**Snap25 Synaptosomal-associated protein 25, Mus musculus**

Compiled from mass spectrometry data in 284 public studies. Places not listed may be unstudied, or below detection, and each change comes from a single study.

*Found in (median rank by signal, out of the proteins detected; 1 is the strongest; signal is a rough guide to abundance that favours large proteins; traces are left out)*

frontal cortex	#40 of 4200 (3 studies, 25 to 59)
corpus callosum	#52 of 5100 (2 studies, 28 to 76)
Purkinje cells	#49 of 2600 (1 study)
olfactory bulb	#61 of 3600 (3 studies, 45 to 130)
thalamus	#80 of 5200 (2 studies, 67 to 93)
ventral tegmental area	#68 of 3200 (1 study)
cerebral cortex	#82 of 4500 (15 studies, middle half 56 to 200)
striatum	#110 of 4700 (11 studies, middle half 84 to 180)
brain	#120 of 4400 (46 studies, middle half 84 to 220)
medial forebrain bundle	#68 of 1500 (1 study)
motor cortex	#87 of 2100 (1 study)
prefrontal cortex	#150 of 5600 (4 studies, 110 to 260)
caudate putamen	#78 of 1500 (1 study)
hippocampus	#140 of 4000 (48 studies, middle half 88 to 200)
mixed forebrain culture	#130 of 3300 (1 study)
cerebellum	#140 of 3500 (12 studies, middle half 74 to 160)
neural retina	#190 of 6200 (2 studies, 150 to 230)
ventral mesencephalon	#100 of 1500 (1 study)
nucleus accumbens	#110 of 1700 (4 studies, 81 to 220)
hippocampal CA pyramidal cell layer	#180 of 3800 (1 study)
retina	#180 of 3800 (14 studies, middle half 130 to 250)
cortico-hippocampal neurons	#200 of 3800 (1 study)
hypothalamus	#200 of 3900 (9 studies, middle half 100 to 220)
cortex	#160 of 2500 (5 studies, 58 to 240)
hippocampal graft (Homo sapiens with Mus musculus)	#290 of 7600 (1 study)
somatosensory cortex	#54 of 250 (1 study)
dentate gyrus	#220 of 3800 (2 studies, 120 to 320)
brainstem	#260 of 5000 (2 studies, 170 to 350)
hippocampal neurons	#340 of 7300 (2 studies, 320 to 360)
medial prefrontal cortex	#200 of 2400 (1 study)
dentate gyrus granule cell layer	#250 of 3700 (1 study)
spinal cord	#240 of 3300 (6 studies, 100 to 530)
cultured hippocampal neurons	#320 of 4400 (1 study)
midbrain	#350 of 5100 (1 study)
cerebral microvessels	#280 of 2300 (1 study)
cortical neurons	#460 of 4900 (9 studies, middle half 280 to 690)
forebrain excitatory neurons	#720 of 4700 (1 study)
Neuro-2a cells	#770 of 5200 (4 studies, 400 to 1100)
primary neurons	#1000 of 9200 (1 study)
circle of Willis	#740 of 4000 (1 study)
hippocampal slice culture	#540 of 1800 (1 study)
forebrain	#940 of 4700 (2 studies, 61 to 1800)
rod photoreceptors	#460 of 1100 (1 study)
neuroblastoma tumor	#1300 of 8200 (2 studies)
pancreatic beta cells	#740 of 2700 (2 studies, 300 to 1200)
suprachiasmatic nucleus	#550 of 1500 (1 study)
astrocytes	#1100 of 6200 (1 study)
sciatic nerve	#1100 of 5500 (6 studies, 490 to 2000)
cortical neurons (Mus musculus with West Nile virus)	#1100 of 4800 (1 study)
dorsal root ganglion	#1600 of 7900 (3 studies, 800 to 1600)
embryonic cerebral cortex	#1500 of 6200 (2 studies, 1400 to 1600)
MIN6 cells	#1900 of 5600 (2 studies, 1800 to 1900)
brain endothelial cells	#1800 of 4900 (4 studies, 670 to 2100)
cortical cultures	#1500 of 2700 (2 studies, 750 to 2200)
pancreatic islets	#2400 of 7200 (4 studies, 1500 to 3000)
microglia	#2300 of 6300 (7 studies, 530 to 4200)
inhibitory forebrain neurons	#1800 of 3800 (1 study)
large intestine	#2500 of 7300 (1 study)
cortical GFP-negative cells	#2200 of 4700 (1 study)
cortical cultures (Mus musculus with Human alphaherpesvirus 1)	#2100 of 4100 (1 study)
lung tumor	#2300 of 4400 (1 study)
stomach	#3700 of 7700 (3 studies, 2900 to 3800)
intestine	#3700 of 7800 (2 studies, 2800 to 4700)
jejunum	#3800 of 7600 (2 studies, 2200 to 5400)
colon	#4300 of 8800 (3 studies, 3600 to 5300)
cultured microglia	#4000 of 7000 (1 study)
NSC-34 cells	#3900 of 6300 (1 study)
embryo head	#4700 of 7400 (1 study)
spinal cord macrophages	#5200 of 8400 (1 study)

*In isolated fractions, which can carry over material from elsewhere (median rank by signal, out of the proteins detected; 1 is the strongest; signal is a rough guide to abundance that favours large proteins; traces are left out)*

striatum, synaptic membranes	#43 of 2700 (2 studies, 10 to 76)
cerebellum, synaptic membranes	#48 of 3000 (1 study)
synaptosomes	#44 of 2300 (2 studies, 44 to 45)
hippocampus, synaptic membranes	#50 of 2900 (1 study)
cerebral cortex, synaptosomes	#84 of 6400 (2 studies, 83 to 85)
brain, membranes	#66 of 3900 (3 studies, 50 to 110)
forebrain, integral membranes	#47 of 1900 (1 study)
prefrontal cortex, synaptic membranes	#61 of 3100 (1 study)
brain and spinal cord, myelin	#75 of 4400 (1 study)
cortical neuron neurites, neurites	#81 of 4500 (1 study)
hippocampus, FACS-sorted mossy fiber synaptosomes	#62 of 2400 (1 study)
cerebellar neurons, axons	#43 of 1100 (1 study)
inferior colliculus, synaptosome-enriched P2 fraction	#92 of 4700 (1 study)
spinal cord, insoluble fraction	#85 of 3800 (1 study)
brain, extracellular vesicles	#58 of 1700 (4 studies, 45 to 77)
hippocampus, P2 membrane fraction	#76 of 2900 (1 study)
hippocampus, synaptosomes	#90 of 3900 (6 studies, 14 to 130)
striatum synaptosomes, synaptosomes	#76 of 2500 (1 study)
brain, synaptoneurosomes	#100 of 4300 (1 study)
cerebral cortex, synaptoneurosomes	#120 of 5500 (2 studies, 76 to 160)
cerebral cortex, cytosol	#170 of 8200 (1 study)
brain, peptide fraction (molecular weight cut-off filtrate)	#52 of 630 (1 study)
cortical neuron soma, soma	#160 of 5800 (1 study)
cerebral cortex, synaptic membranes	#74 of 1100 (1 study)
hippocampus, autophagic vesicles	#100 of 1800 (1 study)
hippocampus, cytosol	#220 of 7800 (1 study)
retina, membranes	#130 of 2600 (2 studies, 72 to 190)
brain, myelin	#78 of 840 (4 studies, 31 to 140)
striatum, extracellular vesicles	#84 of 790 (1 study)
brain, mitochondria	#150 of 2400 (3 studies, 120 to 260)
striatum, crude synaptosomes	#94 of 830 (1 study)
striatum, synaptosomes	#300 of 7800 (1 study)
cortical neurons, axons	#140 of 1100 (1 study)
brain, amyloid plaques	#130 of 610 (1 study)
retina outer nuclear layer, outer nuclear layer	#340 of 3200 (1 study)
sciatic nerve, myelin	#210 of 1000 (1 study)
retina photoreceptor segments, photoreceptor segments	#460 of 3000 (1 study)
cortical neurons, membranes	#410 of 1900 (1 study)
cerebral cortex, synaptic fraction	#450 of 1700 (1 study)
frontal cortex, synaptosomes	#880 of 3000 (1 study)
brain microvessels, microvascular fragments	#1600 of 9100 (1 study)

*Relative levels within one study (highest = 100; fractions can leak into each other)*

telencephalon 100, cerebellum 93, heart 32, liver 32, down to spleen 26
brain 100, liver 13, kidney 13
microglia 100, cultured microglia 18
brain 100, liver 12, kidney 11
brain 100, large intestine 3, stomach 2, small intestine 1, down to subcutaneous white adipose tissue 1
dorsal spinal cord 100, sciatic nerve 18, dorsal root ganglion 7, paw skin 3

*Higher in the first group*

4 weeks vs 1 week of age [brain of C57BL/6J mice]: 4x (n=9)
insulin glargine vs vehicle, in Atm knockout [cerebellum of adult mice]: 1.5x (n=3)
A30P alpha-synuclein transgenic vs wild type, at 18 months of age [cerebrospinal fluid of mice]: quantified only in A30P 18 mo (n=6)
DSS colitis day 80 vs healthy [decellularized extracellular matrix of colon from mice]: 3.2x (n=5)
oxaliplatin (50 uM, 48 h) vs vehicle [cultured dorsal root ganglion explants of adult wild-type mice]: 1.7x (n=4)
medium from Atg7 knockout adipocytes vs medium from wild type adipocytes, both on high-fat diet [medium conditioned for 24 h by gonadal white adipose tissue adipocytes from high-fat-diet-fed mice]: 1.7x (n=4)
high-fat diet-induced obesity vs chow-fed control [inguinal white adipose tissue of adult male C57BL/6J mice]: 1.8x (n=5)
E15.5 vs E14 [neocortex lysate of CD-1 mice]: 4.8x (n=3)
P0 vs E17 [neocortex lysate of CD-1 mice]: 1.9x (n=3)
E17 vs E15.5 [polysome fraction from neocortex of CD-1 mice]: 2.4x (n=3)

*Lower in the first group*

Pex2 knockout vs control [cerebellum of 10-day-old mice]: 1.5x (n=5)
cyclopiazonic acid (36 h) vs untreated [cranial motor neurons induced from mouse embryonic stem cells]: 1.8x (n=2)
Mfn2 knockout vs control, at 8 weeks [YFP-high sorted Purkinje neurons of mice]: 1.6x (n=3)
spared nerve injury vs sham surgery, 14 days after [sciatic nerve of 4-week-old male mice]: 1.6x (n=6)

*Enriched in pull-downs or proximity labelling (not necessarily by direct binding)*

anti-RBM5 rabbit antibody pull-down vs no-antibody control, wild type [brain tissue of wild-type and R6/2 Huntington's disease model mice, co-immunoprecipitation]: quantified only in WT RBM5 rabbit Ab (n=4)
Arl13b-TurboID vs wild type without TurboID [streptavidin pull-downs of biotinylated proteins from brain of adult mice]: 19x (n=3)
Nex-TurboID vs wild type without TurboID [streptavidin pull-downs of biotinylated proteins from brain of adult mice]: 3.5x (n=3)
light irradiation (100 mA) vs no light [biotin-labeled proteins enriched from mouse cerebellum after in vivo photo-proximity labeling with GRID2 nanobody Nb381-DBF and labeling reagent 2]: 2.1x (n=2)
Aldh1l1-TurboID astrocyte pull-down vs no-TurboID control pull-down [streptavidin pull-downs from cortex of adult mice]: 4.7x (n=5)
APEX2 labeling vs APEX2-negative control [streptavidin pull-downs from medial forebrain bundle of adult mice with APEX2 expressed in dopaminergic neurons]: 2.3x (n=4)
Advillin-Cre TurboID vs Cre-negative control, both given biotin water [streptavidin pull-downs from plantar paw skin of adult mice fed biotin water]: quantified only in TurboID peripheral terminals (n=9)
wild-type Cplx4 peptide pull-down vs SNARE-binding-deficient mutant Cplx4 peptide pull-down [Cplx4 peptide affinity purifications from detergent extracts of adult mouse retina]: 5.4x (n=6, technical repeats)
APEX2 labeling vs APEX2-negative control [streptavidin pull-downs from striatum of adult mice with APEX2 expressed in dopaminergic neurons]: 15x (n=4)

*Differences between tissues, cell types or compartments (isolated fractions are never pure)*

MDVs vs parental mitochondria, PINK1 wild-type [Mus musculus brain]: 4.4x lower (n=3)
MDVs vs parental mitochondria, PINK1 knockout [Mus musculus brain]: 6x lower (n=3)
isolated brain endothelial cells vs full brain tissue [Mus musculus]: 11x lower (n=4)
GFP-positive interneurons vs GFP-negative cells, both from sham mice [Mus musculus]: 2.9x higher (n=6)
dorsal spinal cord vs dorsal root ganglia [Mus musculus]: 14x higher (n=6)
kidney vs brain [Mus musculus]: 8x lower (n=2)
kidney vs brain [Mus musculus]: 9.7x lower (n=2)
liver vs brain [Mus musculus]: 7.4x lower (n=2)
liver vs brain [Mus musculus]: 8.5x lower (n=2)

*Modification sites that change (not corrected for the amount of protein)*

T138 phosphorylation (P60879): P301S (PS19) tauopathy model vs wild type [brain (anterior left hemisphere) of mice]: 1.9x higher (n=4)